cspE – Cold shock-like protein CspE, Escherichia coli

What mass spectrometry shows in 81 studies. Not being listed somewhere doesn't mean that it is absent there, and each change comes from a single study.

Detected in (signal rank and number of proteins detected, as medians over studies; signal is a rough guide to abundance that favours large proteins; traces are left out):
* cultured cells (Escherichia coli with Escherichia virus T7): rank 51 of 2700 (1 study)
* biofilm: rank 83 of 2100 (2 studies, 15 to 150)
* cultured cells (Escherichia coli with Escherichia phage hildybeyeler): rank 94 of 2400 (1 study)
* cultured cells: rank 160 of 1600 (65 studies, middle half 77 to 320)
* cultured cells (Escherichia coli with Eggerthella lenta): rank 150 of 1300 (1 study)
* adhered cells: rank 260 of 1000 (1 study)
* SNU-C5 cells (Homo sapiens with Escherichia coli): rank 3800 of 9100 (1 study)

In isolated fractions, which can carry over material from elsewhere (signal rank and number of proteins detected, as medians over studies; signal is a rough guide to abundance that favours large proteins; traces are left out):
* cultured cells, insoluble fraction: rank 53 of 1900 (3 studies, 51 to 100)
* cultured cells, ribosomes: rank 47 of 660 (1 study)
* cultured cells, OOPS interphase: rank 80 of 1100 (1 study)
* cultured cells, biomineralized gold nanoparticles: rank 58 of 230 (1 study)
* cultured cells, 20S particles: rank 210 of 1100 (1 study)
* cultured cells, inclusion bodies: rank 220 of 1100 (1 study)
* cultured cells, 30S ribosomal particles: rank 310 of 1000 (1 study)

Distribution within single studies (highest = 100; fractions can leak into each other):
* fractions of cultured cells: membrane vesicles, gradient fraction 11 100, membrane vesicles, gradient fraction 10 74, membrane vesicles 68, membrane vesicles, gradient fraction 8 61, down to membrane vesicles, gradient fraction 4 17

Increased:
* sdsR deletion vs wild type — Escherichia coli K-12 MG1655 cells grown in Gutnick minimal medium and nitrogen-starved for 24 h — 1.3-fold (n=3)
* reduced CM-AMP1 (sub-lethal) vs untreated — Escherichia coli K-12 cultures — 1.8-fold (n=5)
* nitroxoline-resistant mutant M1 vs wild type — Escherichia coli ATCC 25922 grown to early stationary phase in Mueller-Hinton broth — 1.9-fold (n=4)
* nitroxoline-resistant mutant M10 vs wild type — Escherichia coli ATCC 25922 grown to early stationary phase in Mueller-Hinton broth — 1.8-fold (n=4)
* 0.45 mM glyphosate from start (chronic) vs vehicle control — Escherichia coli K-12 MG1655 cultures in minimal medium — 1.7-fold (n=3)
* 0.95 mM glyphosate from start (chronic) vs vehicle control — Escherichia coli K-12 MG1655 cultures in minimal medium — 1.7-fold (n=3)
* 0.05 mM IPTG vs no IPTG, phaB plasmid — engineered E. coli strain MX203 cultures — 1.8-fold (n=3)
* EPEC-0 infection (2 h) vs uninfected — human SNU-C5 colorectal cancer cells — 21-fold (n=2)
* EPEC-1 infection (2 h) vs uninfected — human SNU-C5 colorectal cancer cells — 120-fold (n=2)
* EPEC-2 infection (2 h) vs uninfected — human SNU-C5 colorectal cancer cells — 87-fold (n=2)
* EPEC-1 TirAA infection (2 h) vs uninfected — human SNU-C5 colorectal cancer cells — 140-fold (n=2)

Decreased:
* pta mutant vs wild type — Escherichia coli cells — 1.8-fold (n=3)
* human serum vs RPMI medium, 2 h — Escherichia coli clinical strain B36 cells — 2.3-fold (n=6)
* human serum vs RPMI medium, 2 h — Escherichia coli clinical strain MS14384 cells — 2.5-fold (n=6)
* human serum vs RPMI medium, 2 h — Escherichia coli clinical strain MS14387 cells — 2.9-fold (n=6)
* fur deletion vs wild type, anaerobic growth — uropathogenic Escherichia coli CFT073 cells grown in MOPS glucose minimal medium — 1.5-fold (n=3)
* fur ryhB double deletion vs wild type, anaerobic growth — uropathogenic Escherichia coli CFT073 cells grown in MOPS glucose minimal medium — 1.5-fold (n=3)
* carbon starvation (4 h in M9 salts without carbon) vs exponential growth in LB — Escherichia coli K-12 cultures grown in LB — 2.7-fold (n=2)
* early stationary phase vs exponential phase — Escherichia coli K-12 DH5α cells grown in M9LB medium — 1.9-fold (n=3)
* exponential phase vs lag phase — OOPS interphase (protein-RNA adducts) from UV-cross-linked Escherichia coli K-12 DH5α cells grown in M9LB medium — 1.3-fold (n=3)
* early stationary phase vs exponential phase — OOPS interphase (protein-RNA adducts) from UV-cross-linked Escherichia coli K-12 DH5α cells grown in M9LB medium — 1.5-fold (n=3)
* RNase digestion vs no RNase — OOPS interphase (protein-RNA adducts) from UV-cross-linked Escherichia coli cells — 3.2-fold (n=4)
* hfq deletion vs wild type — Escherichia coli K-12 MG1655 cells grown in Gutnick minimal medium and nitrogen-starved for 24 h — 2.4-fold (n=3)
* evolved K4Me1 vs K4e parental strain, during mevalonate production — engineered formatotrophic Escherichia coli K4 strains carrying the mevalonate pathway plasmid — 1.6-fold (n=4)
* evolved K4Me2 vs K4e parental strain, during mevalonate production — engineered formatotrophic Escherichia coli K4 strains carrying the mevalonate pathway plasmid — 1.7-fold (n=4)
* K4M* strain vs K4e parental strain — engineered formatotrophic Escherichia coli K4 strains — 2.1-fold (n=3)
* evolved K4Me1 vs K4e parental strain — engineered formatotrophic Escherichia coli K4 strains — 1.8-fold (n=3)
* evolved K4Me2 vs K4e parental strain — engineered formatotrophic Escherichia coli K4 strains — 2-fold (n=3)
* stationary phase (22 h) vs exponential phase (3 h) — Escherichia coli BLR(DE3) cells grown in Luria Bertani broth — 3.4-fold (n=5)
* evolved clones after 18 rounds of adaptive evolution vs starting unevolved strain — engineered fermentation-deficient Escherichia coli CM15 strain expressing the rBOX fatty-alcohol pathway, grown on glucose in M9 medium — quantified only in Starting strain (n=3)
* Resc4 expression vs natural metC expression — soluble fraction of E. coli delta metC cells grown in minimal medium to stationary phase — 3.3-fold (n=3)

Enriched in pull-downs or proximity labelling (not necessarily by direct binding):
* RpoB-SPA pull-down vs untagged K12 mock pull-down — anti-FLAG pull-downs from Escherichia coli K12 lysate with TEV elution — 2.1-fold (n=3, technical repeats)
* RpoC-3xFLAG pull-down vs no-FLAG control pull-down — anti-FLAG pull-downs from formaldehyde-crosslinked Escherichia coli MG1655 cultures — 2.6-fold (n=3)
* DXPS-ABP 1 adduct pull-down vs biotin control — pull-downs from Escherichia coli MG1655 lysate with immobilized DXPS-ABP 1 adducts — 4.3-fold (n=3, technical repeats)